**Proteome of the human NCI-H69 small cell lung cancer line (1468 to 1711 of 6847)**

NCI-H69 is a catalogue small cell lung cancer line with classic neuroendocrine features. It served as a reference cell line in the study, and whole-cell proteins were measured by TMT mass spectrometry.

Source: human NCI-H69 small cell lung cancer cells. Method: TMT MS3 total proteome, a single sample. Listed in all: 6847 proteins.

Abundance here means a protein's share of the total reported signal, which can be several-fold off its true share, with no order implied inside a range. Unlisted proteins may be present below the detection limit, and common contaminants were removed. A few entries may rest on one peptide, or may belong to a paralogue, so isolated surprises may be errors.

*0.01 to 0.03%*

AARSD1
ACOT7
ADD2
ADNP
AK1
AMPH
ANAPC7
ANP32E
AP2A2
APOL2
ARHGAP1
ARMC6
ATAD3B
ATM
ATP6V1A
BAG1
BAG5
BANF1
BASP1
BCKDHB
BMS1
BPNT1
BRIX1
CADM1
CALM3
CAPS
CCDC124
CCNK
CD2BP2
CD47
CDC16
CDCA5
CDK1
CDK5RAP3
CELF1
CHMP7
CLASP2
CLPX
COPZ1
CPE
CRYZL1
CSNK2B
CTHRC1
CTNNBL1
CXCR4
CYB5R1
DDX54
DHPS
DHRS4
DHTKD1
DHX36
DICER1
DLD
DLGAP5
DNAJA2
DNAJB6
DNM3
ECI1
EDC4
EEF1E1
EIF4A1
ELAVL3
ELOC
EPB41
ERO1A
ESF1
FAF2
FAHD1
FAM162A
FAM210A
FARSA
FOCAD
FUBP3
GADD45GIP1
GAK
GATD3
GBF1
GGACT
GLRX3
GNAS
GNAZ
GPS1
GRB2
GSK3A
GSS
H2BC12L
HDHD2
HINT3
HIP1
HMBS
HNRNPF
IGBP1
IGFBP2
ILVBL
ING1
INTS4
IRF2BP2
ITGA3
IVNS1ABP
KIF20A
KLHL14
KYAT1
LAMP1
LBR
LCLAT1
LMBRD2
MAPK8IP3
MARCKSL1
MBD1
MESD
MGME1
MIPEP
MRPL45
MRPS7
MRPS9
MRTO4
MTCH2
NAA35
NACC1
NAE1
NCAPG2
NCAPH
NCBP2
NCOR2
NDUFA10
NDUFA9
NDUFB10
NDUFB6
NEDD1
NEDD4L
NENF
NGLY1
NMRAL1
NT5DC3
NUCB2
NUP107
NUP188
NUP62
NVL
PAM
PANK1
PARP2
PCM1
PDPK1
PDXDC1
PFN1
PHAX
PHF14
PHF6
PICALM
PIP4P1
PITRM1
PLAA
POLR1E
POLRMT
PPM1B
PPP1R1B
PPP1R7
PPP4R1
PRKCA
PRKRA
PRMT5
PSMD12
PSMD6
PYCR2
RAB14
RAB4B
RAP1GDS1
RBBP5
RBM17
RDH13
RIOX1
RNASEH2C
RNPEP
RNPS1
RPL11
RPL17
RPL35A
RPL37A
RPS17
RPS27L
RPS6
RRP12
RTN3
SBNO1
SCAF11
SCARB2
SEH1L
SF1
SF3A2
SH3GL1
SLC27A2
SLK
SNRPB
SNU13
SPON1
SQLE
SRGAP2
SRPRB
STK39
STRN3
STT3A
SUCLG2
TARS2
TBCE
TCEA1
THOC7
TIMM9
TMA16
TMED9
TMEM68
TNKS1BP1
TNPO3
TPT1
TRAPPC8
TRIR
TRMT11
TRMT112
TRMT6
TUBB1
TUBGCP3
U2AF2
UBE2V1
UBE2V2
UHRF1
UQCC2
USP10
USP11
USP8
UTP23
VPS13A
VPS36
WAPL
WBP11
WDR12
WDR7
XAB2
YY1
ZC2HC1A
ZC3H14
ZFR
ZMPSTE24
ZMYND8
ZNF326